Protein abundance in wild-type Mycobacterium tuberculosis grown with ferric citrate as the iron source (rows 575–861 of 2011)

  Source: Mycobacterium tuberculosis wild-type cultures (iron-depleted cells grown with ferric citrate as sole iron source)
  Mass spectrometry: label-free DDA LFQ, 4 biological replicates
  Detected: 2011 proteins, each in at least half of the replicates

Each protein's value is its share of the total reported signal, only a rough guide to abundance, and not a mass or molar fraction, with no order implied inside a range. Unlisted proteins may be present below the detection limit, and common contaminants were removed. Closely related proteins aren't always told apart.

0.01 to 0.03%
add (Adenosine deaminase) [P63907]; agpS (Possible alkyldihydroxyacetonephosphate synthase AgpS (Alkyl-DHAP synthase) (Alkylglycerone-phosphate synthase)) [O05784]; aldC (Probable aldehyde dehydrogenase AldC) [O33340]; amiC (Putative amidase AmiC) [P9WQ95]; arfA (Peptidoglycan-binding protein ArfA) [P9WIU5]; argD (Acetylornithine aminotransferase) [P9WPZ7]; argG (Argininosuccinate synthase) [P9WPW7]; ask (Aspartokinase) [P9WPX3]; atsA (Possible arylsulfatase AtsA (Aryl-sulfate sulphohydrolase) (Arylsulphatase)) [P95059]; atsB (Probable arylsulfatase AtsB (Aryl-sulfate sulphohydrolase) (Sulfatase)) [O65931]; bglS (Probable beta-glucosidase BglS (Gentiobiase) (Cellobiase) (Beta-D-glucoside glucohydrolase)) [O07430]; birA (Biotin--[acetyl-CoA-carboxylase] ligase) [I6YFP0]; blaC (Beta-lactamase) [P9WKD3]; cds1 (L-cysteine desulfhydrase Cds1) [O69652]; cobT (Nicotinate-nucleotide--dimethylbenzimidazole phosphoribosyltransferase) [P9WP85]; cpsA (Possible conserved protein CpsA) [O06347]; ctaC (Cytochrome c oxidase subunit 2) [P9WP69]; cut3 (Probable carboxylesterase Culp3) [P9WP39]; cysG (Uroporphyrinogen III methylase) [I6X5I7]; cysM (O-phosphoserine sulfhydrylase) [P9WP53]; dacB2 (D-alanyl-D-alanine carboxypeptidase DacB2) [I6Y204]; dapE (Putative succinyl-diaminopimelate desuccinylase DapE) [P9WHS9]; dcd (dCTP deaminase, dUMP-forming) [P9WP17]; dhaA (Haloalkane dehalogenase 3) [P9WMR9]; dnaJ2 (Chaperone protein DnaJ 2) [P9WNV7]; dnaX (DNA polymerase III subunit gamma/tau) [P9WNT9]; dop (Pup deamidase/depupylase) [P9WNU9].
eccA1 (ESX-1 secretion system protein EccA1) [P9WPH9]; eccA5 (ESX-5 secretion system protein EccA5) [P9WPI1]; eccB1 (ESX-1 secretion system ATPase EccB1) [P9WNR7]; eccB3 (ESX-3 secretion system ATPase EccB3) [P9WNR3]; eccB5 (ESX-5 secretion system ATPase EccB5) [P9WNQ9]; echA15 (Probable enoyl-CoA hydratase EchA15 (Enoyl hydrase) (Unsaturated acyl-CoA hydratase) (Crotonase)) [I6YA03]; echA17 (Probable enoyl-CoA hydratase EchA17) [P9WNN3]; echA5 (Probable enoyl-CoA hydratase EchA5 (Enoyl hydrase) (Unsaturated acyl-CoA hydratase) (Crotonase)) [I6Y4E8]; egtD (Histidine N-alpha-methyltransferase) [P9WN47]; espG5 (ESX-5 secretion-associated protein EspG5) [O53943]; espH (ESX-1 secretion-associated protein EspH) [O69732]; espI (ESX-1 secretion-associated protein EspI) [P9WJC5]; esxW/esxJ (ESAT-6-like protein EsxW) [P9WNI3]; fadA5 (Steroid 3-ketoacyl-CoA thiolase) [I6XHI4]; fadD13 (Long-chain-fatty-acid--CoA ligase FadD13) [P9WQ37]; fadD23 (Long-chain-fatty-acid--AMP ligase FadD23) [P9WQ47]; fadD29 (4-hydroxyphenylalkanoate adenylyltransferase) [P95141]; fadD36 (Probable fatty-acid-CoA ligase FadD36 (Fatty-acid-CoA synthetase) (Fatty-acid-CoA synthase)) [O05295]; fadE16 (Possible acyl-CoA dehydrogenase FadE16) [O53926]; fadE2 (Probable acyl-CoA dehydrogenase FadE2) [P96831]; fadE21 (Probable acyl-CoA dehydrogenase FadE21) [I6XFA9]; fadE5 (Broad-specificity linear acyl-CoA dehydrogenase FadE5) [O53666]; fadE6 (Probable acyl-CoA dehydrogenase FadE6) [P95228]; fdxC (Ferredoxin) [O50433]; fmt (Methionyl-tRNA formyltransferase) [P9WND3]; ftsH (ATP-dependent zinc metalloprotease FtsH) [P9WQN3]; ftsY (Signal recognition particle receptor FtsY) [P9WGD9].
galE1 (UDP-glucose 4-epimerase) [P9WN67]; gatA (Glutamyl-tRNA(Gln) amidotransferase subunit A) [P9WQA1]; gatB (Aspartyl/glutamyl-tRNA(Asn/Gln) amidotransferase subunit B) [P9WN61]; ggtA (Probable bifunctional acylase GgtA: cephalosporin acylase (GL-7ACA acylase) + gamma-glutamyltranspeptidase (GGT)) [I6X9S5]; ggtB (Probable gamma-glutamyltranspeptidase GgtB (Gamma-glutamyltransferase) (Glutamyl transpeptidase)) [P71750]; glf (UDP-galactopyranose mutase) [P9WIQ1]; glmS (Glutamine--fructose-6-phosphate aminotransferase [isomerizing]) [P9WN49]; glnB (Nitrogen regulatory protein P-II) [P9WN31]; glpD2 (Glycerol-3-phosphate dehydrogenase 2) [P9WN79]; glpK (Glycerol kinase) [P9WPK1]; gltX (Glutamate--tRNA ligase) [P9WFV9]; gpgP (Glucosyl-3-phosphoglycerate phosphatase) [P9WIC7]; grcC1 (Nonaprenyl diphosphate synthase) [O06428]; helY (Probable helicase HelY) [P9WMR1]; hemL (Glutamate-1-semialdehyde 2,1-aminomutase) [P9WMN9]; hip1 (Serine protease Hip1) [P9WHR3]; hisN (Histidinol-phosphatase) [P95189]; hns (Histone-like protein Rv3852) [I6YHB0]; hom (Homoserine dehydrogenase) [P9WPX1]; hsaA (Flavin-dependent monooxygenase, oxygenase subunit HsaA) [P9WJA1]; hsaC (Iron-dependent extradiol dioxygenase) [P9WNW7]; hsaD (4,5:9,10-diseco-3-hydroxy-5,9,17-trioxoandrosta-1(10),2-diene-4-oate hydrolase) [P9WNH5]; htdX (3-hydroxyacyl-thioester dehydratase X) [O53664]; icl (Isocitrate lyase) [P9WKK7]; ileS (Isoleucine--tRNA ligase) [P9WFV3]; ilvA (L-threonine dehydratase biosynthetic IlvA) [P9WG95]; ilvG (Acetolactate synthase large subunit IlvG) [P9WG39].
ilvH (Putative acetolactate synthase small subunit) [P9WKJ3]; ino1 (Inositol-3-phosphate synthase) [P9WKI1]; ispE (4-diphosphocytidyl-2-C-methyl-D-erythritol kinase) [P9WKG7]; khpA (RNA-binding protein KhpA) [P9WFM7]; korA (2-oxoglutarate oxidoreductase subunit KorA) [O53182]; korB (2-oxoglutarate oxidoreductase subunit KorB) [O53181]; lexA (LexA repressor) [P9WHR7]; lppU (Probable lipoprotein LppU) [I6XFA6]; lppY (Probable conserved lipoprotein LppY) [O53246]; lpqB (Lipoprotein LpqB) [P9WK37]; lpqD (Probable conserved lipoprotein LpqD) [O50416]; lpqG (Probable conserved lipoprotein LpqG) [I6X7X3]; lpqR (D-alanyl-D-alanine dipeptidase) [O53850]; lpqT (Putative lipoprotein LpqT) [P9WK59]; lpqW (Probable monoacyl phosphatidylinositol tetramannoside-binding protein LpqW) [P9WGU7]; lprB (Putative lipoprotein LprB) [P9WK53]; ltp1 (Probable lipid-transfer protein Ltp1) [O33332]; lysA (Diaminopimelate decarboxylase) [P9WIU7]; map (Methionine aminopeptidase 2) [P9WK19]; mazF9 (Endoribonuclease MazF9) [P71650]; mce1F (Mce-family protein Mce1F) [L0T2W6]; mcr (Alpha-methylacyl-CoA racemase) [O06543]; mec (CysO-cysteine peptidase) [P9WHS1]; mmaA2 (Cyclopropane mycolic acid synthase MmaA2) [Q79FX6]; moeZ (Probable adenylyltransferase/sulfurtransferase MoeZ) [P9WMN7]; mpa (Proteasome-associated ATPase) [P9WQN5]; mviN (Probable peptidoglycan biosynthesis protein MviN) [P9WJK3].
mycP1 (Mycosin-1) [O05461]; narG (Nitrate reductase alpha subunit) [P9WJQ3]; nat (Arylamine N-acetyltransferase) [P9WJI5]; nnr (Bifunctional NAD(P)H-hydrate repair enzyme Nnr) [P9WF11]; nrdF1 (Ribonucleoside-diphosphate reductase subunit beta nrdF1) [P9WH73]; nrnA (Bifunctional oligoribonuclease and PAP phosphatase NrnA) [P71615]; nuoC (NADH-quinone oxidoreductase subunit C) [P9WJH3]; nuoF (NADH-quinone oxidoreductase subunit F) [P9WIV7]; nusA (Transcription termination/antitermination protein NusA) [P9WIV3]; nusB (Transcription antitermination protein NusB) [P9WIV1]; oplA (Probable 5-oxoprolinase OplA (5-oxo-L-prolinase) (Pyroglutamase) (5-OPASE)) [P95223]; orn (Oligoribonuclease) [P9WIU1]; pafA (Pup--protein ligase) [P9WNU7]; pat (Aromatic amino acid aminotransferase) [P9WML5]; pca (Pyruvate carboxylase) [I6YEU0]; pcd (Probable piperideine-6-carboxilic acid dehydrogenase Pcd (Piperideine-6-carboxylate dehydrogenase)) [L7N650]; pdtaS (Sensor histidine kinase PdtaS) [P9WGL5]; pepE (Probable dipeptidase PepE) [P9WHS7]; pheS (Phenylalanine--tRNA ligase alpha subunit) [P9WFU3]; pheT (Phenylalanine--tRNA ligase beta subunit) [P9WFU1]; phoP (Possible two component system response transcriptional positive regulator PhoP) [P71814]; phoU1 (Phosphate-specific transport system accessory protein PhoU homolog 1) [P9WI97]; phoU2 (Phosphate-specific transport system accessory protein PhoU homolog 2) [P9WI95]; php (Phosphotriesterase homology protein) [P9WHN9]; pknG (Serine/threonine-protein kinase PknG) [P9WI73]; plcA (Phospholipase C A) [P9WIB5]; plcB (Phospholipase C B) [P9WIB3].
ponA1 (Penicillin-binding protein 1A) [P71707]; PPE18 (PPE family protein PPE18) [L7N675]; PPE51 (Transporter PPE51) [P9WHY3]; PPE60 (PE family protein PPE60) [Q6MWX1]; ppsA (Phenolphthiocerol/phthiocerol polyketide synthase subunit A) [P9WQE7]; ppsD (Phenolphthiocerol/phthiocerol polyketide synthase subunit D) [P9WQE3]; prfA (Peptide chain release factor 1) [P9WHG3]; priA (Phosphoribosyl isomerase A) [P9WMM5]; proX (Possible osmoprotectant (Glycine betaine/carnitine/choline/L-proline) binding lipoprotein ProX) [O69725]; punA (Purine nucleoside phosphorylase) [P9WP01]; purK (N5-carboxyaminoimidazole ribonucleotide synthase) [P9WHL9]; purL (Phosphoribosylformylglycinamidine synthase subunit PurL) [P9WHL7]; purM (Phosphoribosylformylglycinamidine cyclo-ligase) [I6Y4V6]; pyrB (Aspartate carbamoyltransferase catalytic subunit) [P9WIT7]; pyrG (CTP synthase) [P9WHK7]; rbpA (RNA polymerase-binding protein RbpA) [P9WHJ5]; ribD (Riboflavin biosynthesis protein RibD) [P9WPH1]; ribE (Riboflavin synthase) [P9WK35]; rpe (Ribulose-phosphate 3-epimerase) [P9WI51]; rplC (Large ribosomal subunit protein uL3) [P9WH87]; rplN (Large ribosomal subunit protein uL14) [P9WHD9]; rplP (Large ribosomal subunit protein uL16) [P9WHD5]; rplS (Large ribosomal subunit protein bL19) [P9WHC9]; rplV (Large ribosomal subunit protein uL22) [P9WHC1]; rpsD (Small ribosomal subunit protein uS4) [P9WH35]; rpsH (Small ribosomal subunit protein uS8) [P9WH27]; rpsK (Small ribosomal subunit protein uS11) [P9WH65].
rpsO (Small ribosomal subunit protein uS15) [P9WH55]; rpsR1 (Small ribosomal subunit protein bS18A) [P9WH49]; rsfB (Anti-sigma-F factor antagonist RsfB) [P9WGE1]; rskA (Anti-sigma-K factor RskA) [P9WGX5]; Rv0044c (Possible oxidoreductase) [P71701]; Rv0048c (Uncharacterized protein Rv0048c) [P9WM87]; Rv0063 (Possible oxidoreductase) [O53608]; Rv0068 (Probable oxidoreductase) [O53613]; Rv0079 (Dormancy associated translation inhibitor) [P9WMA9]; Rv0081 (Uncharacterized HTH-type transcriptional regulator Rv0081) [P9WMI7]; Rv0123 (Uncharacterized protein) [O07173]; Rv0146 (Putative S-adenosyl-L-methionine-dependent methyltransferase Rv0146) [P9WFJ3]; Rv0147 (Aldehyde dehydrogenase) [P96824]; Rv0161 (Possible oxidoreductase) [O07406]; Rv0183 (Monoacylglycerol lipase) [O07427]; Rv0199 (Probable conserved membrane protein) [O53650]; Rv0223c (Probable aldehyde dehydrogenase) [I6X8S7]; Rv0227c (Probable conserved membrane protein) [P96409]; Rv0250c (Uncharacterized protein Rv0250c) [O53672]; Rv0265c (Probable periplasmic iron-transport lipoprotein) [L7N6B2]; Rv0293c (Conserved protein) [O53697]; Rv0307c (Uncharacterized protein) [O07234]; Rv0331 (Possible dehydrogenase/reductase) [O07255]; Rv0332 (Conserved protein) [O07256]; Rv0347 (Probable conserved membrane protein) [O06298]; Rv0390 (Conserved protein) [P95198]; Rv0426c (Possible transmembrane protein) [P96272].
Rv0455c (Conserved protein) [O53740]; Rv0458 (Probable aldehyde dehydrogenase) [P9WNY1]; Rv0464c (Conserved protein) [O53749]; Rv0479c (Uncharacterized protein Rv0479c) [P9WKV7]; Rv0480c (Hydrolase Rv0480c) [P9WJ01]; Rv0500A (Putative DNA-binding protein Rv0500A) [P9WKT7]; Rv0552 (Conserved protein) [O06418]; Rv0634c (Possible glyoxalase II (Hydroxyacylglutathione hydrolase) (GLX II)) [I6Y4A5]; Rv0654 (Carotenoid cleavage oxygenase) [P9WPR5]; Rv0688 (Putative ferredoxin reductase) [P95034]; Rv0712 (Formylglycine-generating enzyme) [I6Y8I5]; Rv0730 (DNA topoisomerase (ATP-hydrolyzing)) [I6XW38]; Rv0760c (Conserved protein) [I6WZD7]; Rv0810c (DUF3073 domain-containing protein) [I6XWB9]; Rv0811c (Conserved protein) [I6X9V3]; Rv0857 (Cyclase) [I6Y4Z9]; Rv0927c (Uncharacterized oxidoreductase Rv0927c) [P9WGQ5]; Rv0939 (Possible bifunctional enzyme: 2-hydroxyhepta-2,4-diene-1,7-dioate isomerase (HHDD isomerase) + cyclase/dehydrase) [O86346]; Rv0959 (Uncharacterized protein Rv0959) [P9WKN1]; Rv1019 (Probable transcriptional regulatory protein (Probably TetR-family)) [P96381]; Rv1144 (Uncharacterized oxidoreductase Rv1144) [P9WGQ7]; Rv1245c (Probable short-chain type dehydrogenase/reductase) [O50460]; Rv1260 (Uncharacterized protein Rv1260) [P9WM51]; Rv1276c (Uncharacterized protein Rv1276c) [P9WGF9]; Rv1301 (Putative threonylcarbamoyl-AMP synthase) [P9WGC9]; Rv1333 (Uncharacterized aminopeptidase Rv1333) [P9WM23]; Rv1363c (Uncharacterized protein Rv1363c) [P9WLZ9].
Rv1377c (Putative transferase) [P71805]; Rv1429 (Conserved protein) [O06829]; Rv1531 (Conserved protein) [O53905]; Rv1543 (Uncharacterized oxidoreductase Rv1543) [P9WGS1]; Rv1722 (Possible carboxylase) [P71980]; Rv1732c (Conserved protein) [P71990]; Rv1770 (Conserved protein) [O06803]; Rv1899c (Uncharacterized protein Rv1899c) [P9WK29]; Rv1996 (Universal stress protein Rv1996) [P9WLP1]; Rv2028c (Universal stress protein Rv2028c) [P9WFD9]; Rv2061c (Conserved protein) [O86340]; Rv2135c (Conserved protein) [O06240]; Rv2161c (Conserved protein) [O06216]; Rv2172c (Conserved protein) [O53506]; Rv2212 (Uncharacterized protein Rv2212) [P9WMU7]; Rv2228c (Bifunctional protein Rv2228c) [P9WLH5]; Rv2229c (Uncharacterized protein Rv2229c) [P9WLH3]; Rv2239c (Uncharacterized protein Rv2239c) [P9WLG9]; Rv2402 (Trehalase) [P71741]; Rv2520c (Possible conserved membrane protein) [I6XEI0]; Rv2536 (Probable conserved transmembrane protein) [P95017]; Rv2557 (Uncharacterized protein Rv2557) [P9WLA5]; Rv2575 (Uncharacterized protein Rv2575) [P9WL85]; Rv2624c (Universal stress protein Rv2624c) [P9WFD5]; Rv2627c (Uncharacterized protein Rv2627c) [P9WL67]; Rv2667 (Uncharacterized protein Rv2667) [P9WPC7]; Rv2680 (Conserved protein) [O86317].
Rv2731 (Conserved alanine and arginine rich protein) [I6XF60]; Rv2766c (Probable short-chain type dehydrogenase/reductase) [I6YEB6]; Rv2799 (Probable membrane protein) [I6XFB7]; Rv2843 (Probable conserved transmembrane alanine rich protein) [I6YAE2]; Rv2895c (Uncharacterized protein Rv2895c) [P9WL31]; Rv2915c (Uncharacterized protein Rv2915c) [P9WL23]; Rv2927c (Uncharacterized protein Rv2927c) [P9WL15]; Rv2951c (Phthiodiolone/phenolphthiodiolone dimycocerosates ketoreductase) [P9WIB7]; Rv2993c (Protein Rv2993c) [I6Y276]; Rv3015c (Meth_synt_2 domain-containing protein) [I6YAW3]; Rv3131 (Putative NAD(P)H nitroreductase Rv3131) [P9WIZ7]; Rv3200c (Possible transmembrane cation transporter) [O53346]; Rv3210c (Conserved protein) [O05856]; Rv3212 (Conserved alanine valine rich protein) [O05854]; Rv3256c (Conserved protein) [O05899]; Rv3269 (Conserved protein) [P96874]; Rv3311 (Conserved protein) [O53362]; Rv3463 (Conserved protein) [I6X7D4]; Rv3485c (Probable short-chain type dehydrogenase/reductase) [O06348]; Rv3548c (Probable short-chain type dehydrogenase/reductase) [P71853]; Rv3705c (Conserved protein) [I6XI06]; Rv3716c (Nucleoid-associated protein Rv3716c) [P9WNR9]; Rv3717 (N-acetylmuramoyl-L-alanine amidase Rv3717) [I6Y4D2]; Rv3777 (Probable oxidoreductase) [P72043]; Rv3788 (Uncharacterized protein Rv3788) [P9WKW7]; Rv3796 (Conserved protein) [P72062]; Rv3816c (Possible acyltransferase) [O07807].
Rv3856c (POLIIIAc domain-containing protein) [P96221]; sdhA (Succinate dehydrogenase flavoprotein subunit) [O53370]; secA2 (Protein translocase subunit SecA 2) [P9WGP3]; serB2 (Phosphoserine phosphatase SerB2) [O53289]; sigK (ECF RNA polymerase sigma factor SigK) [P9WGH7]; smc (Chromosome partition protein Smc) [P9WGF3]; sppA (Possible protease IV SppA (Endopeptidase IV) (Signal peptide peptidase)) [P95072]; sseB (Putative thiosulfate sulfurtransferase SseB) [P9WHF5]; suhB (Inositol-1-monophosphatase SuhB) [P9WKI9]; tesA (Thioesterase TesA) [P9WQD5]; thrB (Homoserine kinase) [P9WKE7]; trmI (tRNA (adenine(58)-N(1))-methyltransferase TrmI) [P9WFZ1]; trpS (Tryptophan--tRNA ligase) [P9WFT3]; trxB (Thioredoxin reductase) [P9WHH1]; whiA (Probable cell division protein WhiA) [P9WF45]; ychF (Ribosome-binding ATPase YchF) [O53459]; zwf1 (Glucose-6-phosphate 1-dehydrogenase 1) [P9WN71].